== CFAP77 – Cilia- and flagella-associated protein 77 in Homo sapiens [Q6ZQR2] ==

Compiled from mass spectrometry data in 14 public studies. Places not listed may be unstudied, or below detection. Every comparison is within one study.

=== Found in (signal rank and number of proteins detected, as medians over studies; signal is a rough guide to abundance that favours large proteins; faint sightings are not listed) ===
- nasal epithelium ALI culture — rank 750 of 4300 (1 study)
- nasal epithelium ALI culture (Homo sapiens with Severe acute respiratory syndrome coronavirus 2) — rank 780 of 4300 (1 study)
- sperm — rank 680 of 3200 (8 studies, middle half 540 to 880)
- bronchoalveolar lavage fluid — rank 1100 of 4600 (1 study)
- small airway — rank 930 of 2600 (1 study)
- lung airway cells — rank 940 of 1500 (1 study)
- air-liquid interface bronchial epithelial cultures (Homo sapiens with Rhinovirus C) — rank 1200 of 1900 (1 study)
- honeycomb cyst airway — rank 2100 of 3500 (1 study)

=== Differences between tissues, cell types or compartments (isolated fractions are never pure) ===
- laser-microdissected epithelial cells from human fallopian tube lesions and high-grade serous carcinoma | FOXJ1-positive vs FOXJ1-negative epithelium | 2.7x higher (n=25)